**Gallus gallus Flotillin (FLOT1) [A0A1D5PWD7]**

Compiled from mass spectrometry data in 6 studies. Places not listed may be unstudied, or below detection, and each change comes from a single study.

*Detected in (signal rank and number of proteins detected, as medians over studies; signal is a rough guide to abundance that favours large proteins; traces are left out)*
* bursa of Fabricius (Gallus gallus with Reticuloendotheliosis virus)  #1100 of 5600 (1 study)
* breast muscle  #610 of 1300 (1 study)
* midbrain  #2700 of 5800 (1 study)

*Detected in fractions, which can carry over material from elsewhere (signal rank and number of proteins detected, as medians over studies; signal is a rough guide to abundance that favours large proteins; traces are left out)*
* pectoralis major muscle, sarcoplasmic reticulum  #260 of 1700 (1 study)

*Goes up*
* chondrogenic micromass cultures from chicken embryonic limb bud chondroprogenitor cells; day 15 vs day 1 of chondrogenic culture: 2.4× (n=3)
* chondrogenic micromass cultures from chicken embryonic limb bud chondroprogenitor cells; day 6 vs day 1 of chondrogenic culture: 2.1× (n=3)

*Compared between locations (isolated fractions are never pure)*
* Gallus gallus embryo cells; migrasomes (collagen) vs cell body: 2.5× higher (n=3)